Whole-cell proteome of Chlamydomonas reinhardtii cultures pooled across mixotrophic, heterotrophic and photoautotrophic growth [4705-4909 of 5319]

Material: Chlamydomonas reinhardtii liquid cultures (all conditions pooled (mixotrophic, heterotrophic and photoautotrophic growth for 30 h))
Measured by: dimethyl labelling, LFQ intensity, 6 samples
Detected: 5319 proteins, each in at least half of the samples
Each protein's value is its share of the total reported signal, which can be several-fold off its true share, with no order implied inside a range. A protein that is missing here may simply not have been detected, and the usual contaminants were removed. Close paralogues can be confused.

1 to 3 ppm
CHLRE_01g003487v5 (BUD13 homolog); CHLRE_01g005900v5 (ApaG domain-containing protein); CHLRE_01g013500v5 (Hemerythrin-like domain-containing protein); CHLRE_01g014650v5 (Fe2OG dioxygenase domain-containing protein); CHLRE_01g014950v5 (Uncharacterized protein); CHLRE_01g015650v5 (tRNA-splicing endonuclease subunit Sen15 domain-containing protein); CHLRE_01g019100v5 (Uncharacterized protein); CHLRE_01g024200v5 (RRM domain-containing protein); CHLRE_01g025100v5 (Uncharacterized protein); CHLRE_01g028400v5 (MYND-type domain-containing protein); CHLRE_01g029550v5 (Uncharacterized protein); CHLRE_01g036950v5 (Adenosylcobinamide-GDP ribazoletransferase); CHLRE_01g037800v5 (Thioredoxin domain-containing protein); CHLRE_01g041000v5 (Nascent polypeptide-associated complex subunit alpha-like UBA domain-containing protein); CHLRE_01g047850v5 (Aminotransferase class I/classII large domain-containing protein); CHLRE_02g074511v5 (K Homology domain-containing protein); CHLRE_02g082000v5 (Adenine DNA glycosylase); CHLRE_02g083550v5 (FAD-binding domain-containing protein); CHLRE_02g092250v5 (peptidylprolyl isomerase).
CHLRE_02g095080v5 (Band 7 domain-containing protein); CHLRE_02g095100v5 (Pyridoxamine 5'-phosphate oxidase Alr4036 family FMN-binding domain-containing protein); CHLRE_02g096850v5 (Transmembrane protein 208); CHLRE_02g097300v5 (At4g15545-like C-terminal domain-containing protein); CHLRE_02g100000v5 (Uncharacterized protein); CHLRE_02g101300v5 (BTB domain-containing protein); CHLRE_02g102950v5 (protein-serine/threonine phosphatase); CHLRE_02g107600v5 (GHMP kinase N-terminal domain-containing protein); CHLRE_02g109250v5 (Radical SAM core domain-containing protein); CHLRE_02g110750v5 (Chlorophyll a-b binding protein, chloroplastic); CHLRE_02g112100v5 (Central apparatus associated protein C1a-86); CHLRE_02g112300v5 (Calpain catalytic domain-containing protein); CHLRE_02g114200v5 (Protein kinase domain-containing protein); CHLRE_02g115150v5 (Peroxisomal membrane protein); CHLRE_02g144100v5 (Uncharacterized protein); CHLRE_02g145000v5 (Ribosome-binding factor A); CHLRE_02g145100v5 (Calcium-transporting ATPase); CHLRE_02g146950v5 (Lariat debranching enzyme C-terminal domain-containing protein); CHLRE_03g145367v5 (Class I SAM-dependent methyltransferase).
CHLRE_03g145947v5 (RAP domain-containing protein); CHLRE_03g146227v5 (Uncharacterized protein); CHLRE_03g146267v5 (C3H1-type domain-containing protein); CHLRE_03g151100v5 (MYND-type domain-containing protein); CHLRE_03g152800v5 (AB hydrolase-1 domain-containing protein); CHLRE_03g161550v5 (Uncharacterized protein); CHLRE_03g175700v5 (CobW C-terminal domain-containing protein); CHLRE_03g180650v5 (PDZ domain-containing protein); CHLRE_03g181450v5 (Tectonic-1-3 N-terminal domain-containing protein); CHLRE_03g193150v5 (Uncharacterized protein); CHLRE_03g195750v5 (Uncharacterized protein); CHLRE_03g200100v5 (UBX domain-containing protein); CHLRE_03g205137v5 (Uncharacterized protein); CHLRE_03g211409v5 (Uncharacterized protein); CHLRE_04g218300v5 (U3 small nucleolar RNA-associated protein 25); CHLRE_04g230732v5 (Sulfotransferase); CHLRE_04g231516v5 (BTB domain-containing protein); CHLRE_05g236150v5 (Uncharacterized protein); CHLRE_05g237150v5 (Uncharacterized protein).
CHLRE_05g241639v5 (YchJ-like middle NTF2-like domain-containing protein); CHLRE_05g245350v5 (Uncharacterized protein); CHLRE_05g248250v5 (3-dehydroquinate synthase); CHLRE_06g251850v5 (Uncharacterized protein); CHLRE_06g253975v5 (Tyr recombinase domain-containing protein); CHLRE_06g255500v5 (Serine aminopeptidase S33 domain-containing protein); CHLRE_06g258350v5 (Uncharacterized protein); CHLRE_06g261150v5 (biotin synthase); CHLRE_06g263800v5 (Uncharacterized protein); CHLRE_06g270600v5 (Uncharacterized protein); CHLRE_06g271000v5 (Uncharacterized protein); CHLRE_06g278090v5 (CL1); CHLRE_06g278104v5 (Uncharacterized protein); CHLRE_06g281400v5 (Cation/H+ exchanger transmembrane domain-containing protein); CHLRE_06g283150v5 (Peroxisome biogenesis 22-like); CHLRE_06g294200v5 (DNA ligase (NAD(+))); CHLRE_06g301150v5 (Uncharacterized protein); CHLRE_06g303200v5 (Centromere protein J C-terminal domain-containing protein); CHLRE_07g312850v5 (Uncharacterized protein).
CHLRE_07g316600v5 (protein-tyrosine-phosphatase); CHLRE_07g319000v5 (Uncharacterized protein); CHLRE_07g322950v5 (Uncharacterized protein); CHLRE_07g325950v5 (SPX domain-containing protein); CHLRE_07g327850v5 (Uncharacterized protein); CHLRE_07g330550v5 (Uncharacterized protein); CHLRE_07g338400v5 (Decapping nuclease); CHLRE_07g348700v5 (Wbp11/ELF5/Saf1 N-terminal domain-containing protein); CHLRE_07g351300v5 (Anticodon-binding domain-containing protein); CHLRE_07g352750v5 (Magnesium transporter); CHLRE_08g366500v5 (Uncharacterized protein); CHLRE_08g376350v5 (Uncharacterized protein); CHLRE_08g383101v5 (Fibronectin type-III domain-containing protein); CHLRE_09g386119v5 (Methyltransferase domain-containing protein); CHLRE_09g387550v5 (PH domain-containing protein); CHLRE_09g388282v5 (Small ribosomal subunit protein bS18c); CHLRE_09g389282v5 (Central apparatus associated protein C1a-32); CHLRE_09g393954v5 (Uncharacterized protein); CHLRE_09g400293v5 (VOC domain-containing protein).
CHLRE_09g403050v5 (Uncharacterized protein); CHLRE_09g406500v5 (Wings apart-like protein C-terminal domain-containing protein); CHLRE_09g408250v5 (Tr-type G domain-containing protein); CHLRE_09g413800v5 (Nucleotide-diphospho-sugar transferase domain-containing protein); CHLRE_10g421400v5 (MYND-type domain-containing protein); CHLRE_10g425550v5 (Rab proteins geranylgeranyltransferase component A); CHLRE_10g426700v5 (Cytochrome P450, CYP85 clan); CHLRE_10g428000v5 (Fe2OG dioxygenase domain-containing protein); CHLRE_10g434983v5 (Uncharacterized protein); CHLRE_10g437100v5 (Protein HGH1 homolog); CHLRE_10g439000v5 (ABC transporter domain-containing protein); CHLRE_10g440850v5 (Glutathione peroxidase); CHLRE_10g448850v5 (Calpain catalytic domain-containing protein); CHLRE_10g454650v5 (Uncharacterized protein); CHLRE_10g458000v5 (Sulfotransferase); CHLRE_10g459900v5 (Fe2OG dioxygenase domain-containing protein); CHLRE_10g459950v5 (Uncharacterized protein); CHLRE_10g463200v5 (Uncharacterized protein); CHLRE_11g467702v5 (Small ribosomal subunit protein uS3 C-terminal domain-containing protein).
CHLRE_11g467766v5 (RNA-splicing ligase RtcB homolog); CHLRE_11g468500v5 (Purple acid phosphatase); CHLRE_11g476376v5 (RNA polymerase III subunit RPC82-related helix-turn-helix domain-containing protein); CHLRE_11g478300v5 (S-adenosyl-L-methionine-dependent methyltransferase); CHLRE_11g481800v5 (CRC domain-containing protein); CHLRE_11g482200v5 (Cilia- and flagella-associated protein 299); CHLRE_12g485000v5 (Uncharacterized protein); CHLRE_12g486600v5 (Uncharacterized protein); CHLRE_12g502000v5 (IQ motif and ubiquitin-like domain-containing protein); CHLRE_12g505900v5 (Uncharacterized protein); CHLRE_12g506600v5 (LNS2/PITP domain-containing protein); CHLRE_12g509350v5 (EF-hand domain-containing protein); CHLRE_12g509900v5 (Uncharacterized protein); CHLRE_12g519401v5 (Reverse transcriptase domain-containing protein); CHLRE_12g521300v5 (Uncharacterized protein); CHLRE_12g530500v5 (Small ribosomal subunit protein mS23); CHLRE_12g533150v5 (CHRD domain-containing protein); CHLRE_12g534200v5 (Uncharacterized protein); CHLRE_12g538300v5 (Protein kinase domain-containing protein).
CHLRE_12g540550v5 (AB hydrolase-1 domain-containing protein); CHLRE_12g541850v5 (acylphosphatase); CHLRE_12g543902v5 (glycerol kinase); CHLRE_12g557252v5 (ELMO domain-containing protein); CHLRE_12g560250v5 (Uncharacterized protein); CHLRE_12g561450v5 (Uncharacterized protein); CHLRE_13g566250v5 (Uncharacterized protein); CHLRE_13g572600v5 (Post-SET domain-containing protein); CHLRE_13g574200v5 (Poly(A) RNA polymerase mitochondrial-like central palm domain-containing protein); CHLRE_13g574650v5 (DRBM domain-containing protein); CHLRE_13g576850v5 (Uncharacterized protein); CHLRE_13g581150v5 (N-acetyltransferase domain-containing protein); CHLRE_13g583650v5 (Uncharacterized protein); CHLRE_13g602950v5 (Uncharacterized protein); CHLRE_13g606350v5 (Methyl-accepting transducer domain-containing protein); CHLRE_13g607600v5 (FAD synthase); CHLRE_14g609950v5 (Uncharacterized protein); CHLRE_14g611400v5 (Uncharacterized protein); CHLRE_14g613550v5 (Uncharacterized protein).
CHLRE_14g616850v5 (Uncharacterized protein); CHLRE_14g618700v5 (Small ribosomal subunit protein uS7 domain-containing protein); CHLRE_14g619800v5 (Uncharacterized protein); CHLRE_14g627000v5 (Uncharacterized protein); CHLRE_14g627950v5 (3-oxo-5-alpha-steroid 4-dehydrogenase C-terminal domain-containing protein); CHLRE_14g628800v5 (Uncharacterized protein); CHLRE_14g630950v5 (Uncharacterized protein); CHLRE_14g632783v5 (Cyclin-like domain-containing protein); CHLRE_15g639100v5 (Uncharacterized protein); CHLRE_15g639700v5 (RAP domain-containing protein); CHLRE_15g643703v5 (RRM domain-containing protein); CHLRE_16g649466v5 (Sodium/calcium exchanger membrane region domain-containing protein); CHLRE_16g650200v5 (Mitochondrial carrier protein); CHLRE_16g652850v5 (dolichyl-phosphate beta-glucosyltransferase); CHLRE_16g655650v5 (SnoaL-like domain-containing protein); CHLRE_16g663150v5 (Uncharacterized protein); CHLRE_16g663450v5 (Uncharacterized protein); CHLRE_16g667150v5 (Uncharacterized protein); CHLRE_16g670250v5 (B30.2/SPRY domain-containing protein).
CHLRE_16g675950v5 (PHD-type domain-containing protein); CHLRE_16g678100v5 (Vacuolar protein sorting-associated protein 28 homolog); CHLRE_16g678452v5 (Uncharacterized protein); CHLRE_16g678650v5 (Uncharacterized protein); CHLRE_16g680050v5 (Transcription factor CBF/NF-Y/archaeal histone domain-containing protein); CHLRE_16g680250v5 (Uncharacterized protein); CHLRE_16g684700v5 (Uncharacterized protein); CHLRE_16g685217v5 (Nucleoporin p58/p45); CHLRE_16g686173v5 (PPIase cyclophilin-type domain-containing protein); CHLRE_16g691900v5 (Pseudouridine synthase I TruA alpha/beta domain-containing protein); CHLRE_17g699300v5 (Uncharacterized protein); CHLRE_17g699350v5 (Methyltransferase domain-containing protein); CHLRE_17g703200v5 (CRAL-TRIO domain-containing protein); CHLRE_17g707050v5 (RRM domain-containing protein); CHLRE_17g713850v5 (serine O-acetyltransferase); CHLRE_17g719250v5 (CNNM transmembrane domain-containing protein); CHLRE_17g720750v5 (Polymerase nucleotidyl transferase domain-containing protein); CHLRE_17g722050v5 (Histone deacetylase complex subunit SAP30 Sin3 binding domain-containing protein); CHLRE_17g722400v5 (Cilia- and flagella-associated protein 418).
CHLRE_17g723450v5 (NACHT domain-containing protein); CHLRE_17g727450v5 (Rab-GAP TBC domain-containing protein); CHLRE_17g731150v5 (GOLD domain-containing protein); CHLRE_17g734628v5 (Uncharacterized protein); CHLRE_17g736900v5 (Uncharacterized protein); CHLRE_17g738200v5 (PRC-barrel domain-containing protein); CHLRE_17g741100v5 (Splicing factor YJU2); CHLRE_24g755247v5 (Uncharacterized protein); CHLRE_36g759597v5 (RING-type domain-containing protein); Cre02.g075050.t1.2; Cre04.g218800.t1.1; Cre08.g383150.t1.2; Cre10.g446100.t1.2; Cre14.g617550.t1.2; Cre17.g740950.t1.2.